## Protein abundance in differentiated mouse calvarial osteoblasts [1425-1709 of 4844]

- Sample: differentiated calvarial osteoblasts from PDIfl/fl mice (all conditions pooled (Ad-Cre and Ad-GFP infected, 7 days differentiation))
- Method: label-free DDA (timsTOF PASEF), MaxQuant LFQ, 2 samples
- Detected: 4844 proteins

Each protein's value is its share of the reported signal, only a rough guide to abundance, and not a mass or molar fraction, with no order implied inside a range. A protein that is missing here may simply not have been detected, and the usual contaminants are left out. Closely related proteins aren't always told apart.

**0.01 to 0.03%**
gene	accession	description
Abhd12	Q99LR1	Lysophosphatidylserine lipase ABHD12
Abhd14b	Q8VCR7	Putative protein-lysine deacylase ABHD14B
Acadm	P45952	Medium-chain specific acyl-CoA dehydrogenase, mitochondrial
Acadsb	Q9DBL1	Short/branched chain specific acyl-CoA dehydrogenase, mitochondrial
Actr10	Q9QZB7	Actin-related protein 10
Adpgk	Q8VDL4	ADP-dependent glucokinase
Adprh	P54923	ADP-ribosylhydrolase ARH1
Aebp1	Q640N1	Adipocyte enhancer-binding protein 1
Afap1	Q80YS6	Actin filament-associated protein 1
Agpat1	O35083	1-acyl-sn-glycerol-3-phosphate acyltransferase alpha
Aifm1	Q9Z0X1	Apoptosis-inducing factor 1, mitochondrial
Aip	O08915	AH receptor-interacting protein
Ak3	Q9WTP7	GTP:AMP phosphotransferase AK3, mitochondrial
Akt2	Q60823	RAC-beta serine/threonine-protein kinase
Alg5	Q9DB25	Dolichyl-phosphate beta-glucosyltransferase
Anp32e	P97822	Acidic leucine-rich nuclear phosphoprotein 32 family member E
Ap1m1	P35585	AP-1 complex subunit mu-1
Ap3b1	Q9Z1T1	AP-3 complex subunit beta-1
Ap3m1	Q9JKC8	AP-3 complex subunit mu-1
Ap3s1	Q9DCR2	AP-3 complex subunit sigma-1
Atg3	Q9CPX6	Ubiquitin-like-conjugating enzyme ATG3
Atp1b1	P14094	Sodium/potassium-transporting ATPase subunit beta-1
Atp2b1	G5E829	Plasma membrane calcium-transporting ATPase 1
Atrx	Q61687	Transcriptional regulator ATRX
Atxn2l	Q7TQH0	Ataxin-2-like protein
Bag6	Q9Z1R2	Large proline-rich protein BAG6
Basp1	Q91XV3	Brain acid soluble protein 1
Cbr3	Q8K354	Carbonyl reductase [NADPH] 3
Ccdc47	Q9D024	PAT complex subunit CCDC47
Ccnd1	P25322	G1/S-specific cyclin-D1
Cept1	Q8BGS7	Choline/ethanolaminephosphotransferase 1
Chordc1	Q9D1P4	Cysteine and histidine-rich domain-containing protein 1
Chp1	P61022	Calcineurin B homologous protein 1
Clint1	Q99KN9	Clathrin interactor 1
Clpp	O88696	ATP-dependent Clp protease proteolytic subunit, mitochondrial
Col11a1	Q61245	Collagen alpha-1(XI) chain
Col6a2	Q02788	Collagen alpha-2(VI) chain
Cox6c	Q9CPQ1	Cytochrome c oxidase subunit 6C
Cpped1	Q8BFS6	Serine/threonine-protein phosphatase CPPED1
Cpq	Q9WVJ3	Carboxypeptidase Q
Cpt2	P52825	Carnitine O-palmitoyltransferase 2, mitochondrial
Cyfip1	Q7TMB8	Cytoplasmic FMR1-interacting protein 1
Cyp51a1	Q8K0C4	Lanosterol 14-alpha demethylase
Dctn3	Q9Z0Y1	Dynactin subunit 3
Ddx19a	Q61655	ATP-dependent RNA helicase DDX19A
Degs1	O09005	Sphingolipid delta(4)-desaturase DES1
Eftud2	O08810	116 kDa U5 small nuclear ribonucleoprotein component
Eif1ax	Q8BMJ3	Eukaryotic translation initiation factor 1A, X-chromosomal
Eif2a	Q8BJW6	Eukaryotic translation initiation factor 2A
Eif4g2	Q62448	Eukaryotic translation initiation factor 4 gamma 2
Elmo2	Q8BHL5	Engulfment and cell motility protein 2
Emc1	Q8C7X2	ER membrane protein complex subunit 1
Emc3	Q99KI3	ER membrane protein complex subunit 3
Esyt2	Q3TZZ7	Extended synaptotagmin-2
Etfdh	Q921G7	Electron transfer flavoprotein-ubiquinone oxidoreductase, mitochondrial
Fam98b	Q80VD1	Protein FAM98B
Farp1	F8VPU2	FERM, ARHGEF and pleckstrin domain-containing protein 1
Fech	P22315	Ferrochelatase, mitochondrial
Fth1	P09528	Ferritin heavy chain
Fubp1	Q91WJ8	Far upstream element-binding protein 1
Gak	Q99KY4	Cyclin-G-associated kinase
Gale	Q8R059	UDP-glucose 4-epimerase
Galnt2	Q6PB93	Polypeptide N-acetylgalactosaminyltransferase 2
Gart	Q64737	Trifunctional purine biosynthetic protein adenosine-3
Gclm	O09172	Glutamate--cysteine ligase regulatory subunit
Ggcx	Q9QYC7	Vitamin K-dependent gamma-carboxylase
Gnai3	Q9DC51	Guanine nucleotide-binding protein G(i) subunit alpha-3
Golga5	Q9QYE6	Golgin subfamily A member 5
Golim4	Q8BXA1	Golgi integral membrane protein 4
Gss	P51855	Glutathione synthetase
Gyg1	Q9R062	Glycogenin-1
H1-5	P43276	Histone H1.5
H6pd	Q8CFX1	GDH/6PGL endoplasmic bifunctional protein
Hadh	Q61425	Hydroxyacyl-coenzyme A dehydrogenase, mitochondrial
Hdac2	P70288	Histone deacetylase 2
Hgs	Q99LI8	Hepatocyte growth factor-regulated tyrosine kinase substrate
Hmgcs1	Q8JZK9	Hydroxymethylglutaryl-CoA synthase, cytoplasmic
Hsd17b11	Q9EQ06	Estradiol 17-beta-dehydrogenase 11
Hspa13	Q8BM72	Heat shock 70 kDa protein 13
Hspa1a/Hspa1b	Q61696	Heat shock 70 kDa protein 1A
Hspb8	Q9JK92	Heat shock protein beta-8
Igf2bp1	O88477	Insulin-like growth factor 2 mRNA-binding protein 1
Ilf3	Q9Z1X4	Interleukin enhancer-binding factor 3
Ilvbl	Q8BU33	2-hydroxyacyl-CoA lyase 2
Irgm1	Q60766	Immunity-related GTPase family M protein 1
Itga1	Q3V3R4	Integrin alpha-1
Kctd12	Q6WVG3	BTB/POZ domain-containing protein KCTD12
Kifc3	O35231	Kinesin-like protein KIFC3
Kpna2	P52293	Importin subunit alpha-1
Kpna6	O35345	Importin subunit alpha-7
Ktn1	Q61595	Kinectin
Lactb2	Q99KR3	Endoribonuclease LACTB2
Lamb1	P02469	Laminin subunit beta-1
Lancl1	O89112	Glutathione S-transferase LANCL1
Larp1	Q6ZQ58	La-related protein 1
Lgmn	O89017	Legumain
Lonp1	Q8CGK3	Lon protease homolog, mitochondrial
Lox	P28301	Protein-lysine 6-oxidase
Lsm12	Q9D0R8	Protein LSM12
Lsm4	Q9QXA5	U6 snRNA-associated Sm-like protein LSm4
Lzic	Q8K3C3	Protein LZIC
Magt1	Q9CQY5	Dolichyl-diphosphooligosaccharide--protein glycosyltransferase subunit MAGT1
Mat2a	Q3THS6	S-adenosylmethionine synthase isoform type-2
Me2	Q99KE1	NAD-dependent malic enzyme, mitochondrial
Mecr	Q9DCS3	Enoyl-[acyl-carrier-protein] reductase, mitochondrial
Mff	Q6PCP5	Mitochondrial fission factor
Mmp2	P33434	72 kDa type IV collagenase
Mpc2	Q9D023	Mitochondrial pyruvate carrier 2
Msrb3	Q8BU85	Methionine-R-sulfoxide reductase B3, mitochondrial
Mtch1	Q791T5	Mitochondrial carrier homolog 1
Mthfd1l	Q3V3R1	Monofunctional C1-tetrahydrofolate synthase, mitochondrial
Mybbp1a	Q7TPV4	Myb-binding protein 1A
Mycbp	Q9EQS3	c-Myc-binding protein
Nagk	Q9QZ08	N-acetyl-D-glucosamine kinase
Nckap1	P28660	Nck-associated protein 1
Ncstn	P57716	Nicastrin
Ndufa10	Q99LC3	NADH dehydrogenase [ubiquinone] 1 alpha subcomplex subunit 10, mitochondrial
Ndufa12	Q7TMF3	NADH dehydrogenase [ubiquinone] 1 alpha subcomplex subunit 12
Ndufa6	Q9CQZ5	NADH dehydrogenase [ubiquinone] 1 alpha subcomplex subunit 6
Ndufb1	P0DN34	NADH dehydrogenase [ubiquinone] 1 beta subcomplex subunit 1
Ndufb4	Q9CQC7	NADH dehydrogenase [ubiquinone] 1 beta subcomplex subunit 4
Ndufb8	Q9D6J5	NADH dehydrogenase [ubiquinone] 1 beta subcomplex subunit 8, mitochondrial
Ndufs6	P52503	NADH dehydrogenase [ubiquinone] iron-sulfur protein 6, mitochondrial
Nelfb	Q8C4Y3	Negative elongation factor B
Nenf	Q9CQ45	Neudesin
Nfkb1	P25799	Nuclear factor NF-kappa-B p105 subunit
Nfu1	Q9QZ23	NFU1 iron-sulfur cluster scaffold homolog, mitochondrial
Nifk	Q91VE6	MKI67 FHA domain-interacting nucleolar phosphoprotein
Nit2	Q9JHW2	Omega-amidase NIT2
Nop56	Q9D6Z1	Nucleolar protein 56
Nrbp1	Q99J45	Nuclear receptor-binding protein
Nsf	P46460	Vesicle-fusing ATPase
Nudc	O35685	Nuclear migration protein nudC
Nudcd2	Q9CQ48	NudC domain-containing protein 2
Nup160	Q9Z0W3	Nuclear pore complex protein Nup160
Osbpl9	A2A8Z1	Oxysterol-binding protein-related protein 9
Pacsin2	Q9WVE8	Protein kinase C and casein kinase substrate in neurons protein 2
Pcolce	Q61398	Procollagen C-endopeptidase enhancer 1
Pdcd10	Q8VE70	Programmed cell death protein 10
Pepd	Q11136	Xaa-Pro dipeptidase
Pfdn1	Q9CWM4	Prefoldin subunit 1
Pfdn2	O70591	Prefoldin subunit 2
Pfdn6	Q03958	Prefoldin subunit 6
Pfkl	P12382	ATP-dependent 6-phosphofructokinase, liver type
Pgm2	Q7TSV4	Phosphopentomutase
Pgm3	Q9CYR6	Phosphoacetylglucosamine mutase
Pin1	Q9QUR7	Peptidyl-prolyl cis-trans isomerase NIMA-interacting 1
Pofut2	Q8VHI3	GDP-fucose protein O-fucosyltransferase 2
Polr3e	Q9CZT4	DNA-directed RNA polymerase III subunit RPC5
Ppil1	Q9D0W5	Peptidyl-prolyl cis-trans isomerase-like 1
Ppm1b	P36993	Protein phosphatase 1B
Ppp1r8	Q8R3G1	Nuclear inhibitor of protein phosphatase 1
Ppp3cb	P48453	Serine/threonine-protein phosphatase 2B catalytic subunit beta isoform
Prcp	Q7TMR0	Lysosomal Pro-X carboxypeptidase
Prkacb	P68181	cAMP-dependent protein kinase catalytic subunit beta
Prpf8	Q99PV0	Pre-mRNA-processing-splicing factor 8
Psme3	P61290	Proteasome activator complex subunit 3
Psph	Q99LS3	Phosphoserine phosphatase
Puf60	Q3UEB3	Poly(U)-binding-splicing factor PUF60
Purb	O35295	Transcriptional regulator protein Pur-beta
Rab22a	P35285	Ras-related protein Rab-22A
Rab8a	P55258	Ras-related protein Rab-8A
Rap2c	Q8BU31	Ras-related protein Rap-2c
Rasa4	Q6PFQ7	Ras GTPase-activating protein 4
Rbbp9	O88851	Serine hydrolase RBBP9
Rbm39	Q8VH51	RNA-binding protein 39
Rbm8a	Q9CWZ3	RNA-binding protein 8A
Rheb	Q921J2	GTP-binding protein Rheb
Ripk3	Q9QZL0	Receptor-interacting serine/threonine-protein kinase 3
Rnf25	Q9QZR0	E3 ubiquitin-protein ligase RNF25
Rnps1	Q99M28	RNA-binding protein with serine-rich domain 1
Romo1	P60603	Reactive oxygen species modulator 1
Rpe	Q8VEE0	Ribulose-phosphate 3-epimerase
Rras	P10833	Ras-related protein R-Ras
Sae1	Q9R1T2	SUMO-activating enzyme subunit 1
Samm50	Q8BGH2	Sorting and assembly machinery component 50 homolog
Sdhd	Q9CXV1	Succinate dehydrogenase [ubiquinone] cytochrome b small subunit, mitochondrial
Sec63	Q8VHE0	Translocation protein SEC63 homolog
Sephs1	Q8BH69	Selenide, water dikinase 1
Sf3a1	Q8K4Z5	Splicing factor 3A subunit 1
Sf3a3	Q9D554	Splicing factor 3A subunit 3
Sgta	Q8BJU0	Small glutamine-rich tetratricopeptide repeat-containing protein alpha
Sh3glb1	Q9JK48	Endophilin-B1
Slc25a13	Q9QXX4	Electrogenic aspartate/glutamate antiporter SLC25A13, mitochondrial
Slc25a20	Q9Z2Z6	Mitochondrial carnitine/acylcarnitine carrier protein
Slc25a24	Q8BMD8	Mitochondrial adenyl nucleotide antiporter SLC25A24
Smap	Q9R0P4	Small acidic protein
Smarcc2	Q6PDG5	SWI/SNF complex subunit SMARCC2
Snf8	Q9CZ28	Vacuolar-sorting protein SNF8
Snx1	Q9WV80	Sorting nexin-1
Sorbs3	Q9R1Z8	Vinexin
Spag9	Q58A65	C-Jun-amino-terminal kinase-interacting protein 4
Spcs3	Q6ZWQ7	Signal peptidase complex subunit 3
Srp14	P16254	Signal recognition particle 14 kDa protein
Srp9	P49962	Signal recognition particle 9 kDa protein
Srrm1	Q52KI8	Serine/arginine repetitive matrix protein 1
Srrt	Q99MR6	Serrate RNA effector molecule homolog
Stk24	Q99KH8	Serine/threonine-protein kinase 24
Stom	P54116	Stomatin
Strn3	Q9ERG2	Striatin-3
Stt3b	Q3TDQ1	Dolichyl-diphosphooligosaccharide--protein glycosyltransferase subunit STT3B
Stub1	Q9WUD1	E3 ubiquitin-protein ligase CHIP
Stx12	Q9ER00	Syntaxin-12
Stx16	Q8BVI5	Syntaxin-16
Suclg2	Q9Z2I8	Succinate--CoA ligase [GDP-forming] subunit beta, mitochondrial
Timm44	O35857	Mitochondrial import inner membrane translocase subunit TIM44
Tmem109	Q3UBX0	Voltage-gated monoatomic cation channel TMEM109
Tmem167a	Q9CR64	Protein kish-A
Tollip	Q9QZ06	Toll-interacting protein
Tomm34	Q9CYG7	Mitochondrial import receptor subunit TOM34
Tram1	Q91V04	Translocating chain-associated membrane protein 1
Tsnax	Q9QZE7	Translin-associated protein X
Ube3c	Q80U95	Ubiquitin-protein ligase E3C
Ufc1	Q9CR09	Ubiquitin-fold modifier-conjugating enzyme 1
Vnn1	Q9Z0K8	Pantetheinase
Wfs1	P56695	Wolframin
Zc2hc1a	Q8BJH1	Zinc finger C2HC domain-containing protein 1A
Znf207	Q9JMD0	BUB3-interacting and GLEBS motif-containing protein ZNF207

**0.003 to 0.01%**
gene name	accession	protein name
Aldh3a2	P47740	Aldehyde dehydrogenase family 3 member A2
App	P12023	Amyloid-beta precursor protein
Arpc5l	Q9D898	Actin-related protein 2/3 complex subunit 5-like protein
Atg4a	Q8C9S8	Cysteine protease ATG4A
Atxn7l3b	Q3UD01	Ataxin-7-like protein 3B
Bcat1	P24288	Branched-chain-amino-acid aminotransferase, cytosolic
Cbfb	Q08024	Core-binding factor subunit beta
Cspg4	Q8VHY0	Chondroitin sulfate proteoglycan 4
Dnajc5	P60904	DnaJ homolog subfamily C member 5
Dock7	Q8R1A4	Dedicator of cytokinesis protein 7
Efhd2	Q9D8Y0	EF-hand domain-containing protein D2
Fah	P35505	Fumarylacetoacetase
Focad	A2AKG8	Focadhesin
Ggct	Q9D7X8	Gamma-glutamylcyclotransferase
Hmox2	O70252	Heme oxygenase 2
Hras	Q61411	GTPase HRas
Jagn1	Q5XKN4	Protein jagunal homolog 1
Kgd4	Q9CQX8	Alpha-ketoglutarate dehydrogenase component 4
Lmcd1	Q8VEE1	LIM and cysteine-rich domains protein 1
Man2b1	O09159	Lysosomal alpha-mannosidase
Map2k3	O09110	Dual specificity mitogen-activated protein kinase kinase 3
Map6	Q7TSJ2	Microtubule-associated protein 6
Micu1	Q8VCX5	Calcium uptake protein 1, mitochondrial
Micu2	Q8CD10	Calcium uptake protein 2, mitochondrial
Mpst	Q99J99	3-mercaptopyruvate sulfurtransferase
Msi2	Q920Q6	RNA-binding protein Musashi homolog 2
Mthfd1	Q922D8	C-1-tetrahydrofolate synthase, cytoplasmic
Myg1	Q9JK81	MYG1 exonuclease
Ndufb3	Q9CQZ6	NADH dehydrogenase [ubiquinone] 1 beta subcomplex subunit 3
Necap2	Q9D1J1	Adaptin ear-binding coat-associated protein 2
Nipsnap2	O55126	Protein NipSnap homolog 2
Nudt3	Q9JI46	Diphosphoinositol polyphosphate phosphohydrolase 1
Nup93	Q8BJ71	Nuclear pore complex protein Nup93
P3h4	Q8K2B0	Endoplasmic reticulum protein SC65
Papss1	Q60967	Bifunctional 3'-phosphoadenosine 5'-phosphosulfate synthase 1
Pbdc1	Q9D0B6	Protein PBDC1
Pbxip1	Q3TVI8	Pre-B-cell leukemia transcription factor-interacting protein 1
Pmm2	Q9Z2M7	Phosphomannomutase 2
Ppm1g	Q61074	Protein phosphatase 1G
Ppp1r12a	Q9DBR7	Protein phosphatase 1 regulatory subunit 12A
Ppp5c	Q60676	Serine/threonine-protein phosphatase 5
Psmd9	Q9CR00	26S proteasome non-ATPase regulatory subunit 9
Ptk7	Q8BKG3	Inactive tyrosine-protein kinase 7
Q6PIU9	Q6PIU9	Uncharacterized protein FLJ45252 homolog
Q9D7E4	Q9D7E4	UPF0449 protein C19orf25 homolog
Rbm14	Q8C2Q3	RNA-binding protein 14
Sec24a	Q3U2P1	Protein transport protein Sec24A
Serpinb2	P12388	Plasminogen activator inhibitor 2, macrophage
Setd3	Q91WC0	Actin-histidine N-methyltransferase
Sgcd	P82347	Delta-sarcoglycan
Skic8	Q9ERF3	Superkiller complex protein 8
Slc66a3	Q8C6U2	Solute carrier family 66 member 3
Snrnp200	Q6P4T2	U5 small nuclear ribonucleoprotein 200 kDa helicase
Srp68	Q8BMA6	Signal recognition particle subunit SRP68
Stat1	P42225	Signal transducer and activator of transcription 1
Thbd	P15306	Thrombomodulin
Timm13	P62075	Mitochondrial import inner membrane translocase subunit Tim13
Tmco1	Q921L3	Calcium load-activated calcium channel
Tmlhe	Q91ZE0	Trimethyllysine dioxygenase, mitochondrial
Tmtc3	Q8BRH0	Protein O-mannosyl-transferase TMTC3
Tom1l2	Q5SRX1	TOM1-like protein 2
Top1	Q04750	DNA topoisomerase 1
Vps26b	Q8C0E2	Vacuolar protein sorting-associated protein 26B
Vps26c	O35075	Vacuolar protein sorting-associated protein 26C
Vti1b	O88384	Vesicle transport through interaction with t-SNAREs homolog 1B
Znf326	O88291	DBIRD complex subunit ZNF326
Zw10	O54692	Centromere/kinetochore protein zw10 homolog